**TG 16:0_19:0_18:1**

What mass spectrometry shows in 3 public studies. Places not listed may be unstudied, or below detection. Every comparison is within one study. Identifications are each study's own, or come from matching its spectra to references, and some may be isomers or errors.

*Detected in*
* adrenal gland (Mus musculus) — 1 study
* brown adipose tissue (Mus musculus) — 1 study
* liver (Mus musculus) — 1 study
* skeletal muscle (Mus musculus) — 1 study
* testis (Mus musculus) — 1 study
* white adipose tissue (Mus musculus) — 1 study
* adipose tissue (Mus musculus) — 1 study
* perigonadal white adipose tissue (Mus musculus) — 1 study

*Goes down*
* brown adipose tissue of 8-10 week old male C57BL/6J mice | Fads2 knockout vs wild type | 1.8x (n=3)
* liver of 8-10 week old male C57BL/6J mice | Fads2 knockout vs wild type | 2.8x (n=3)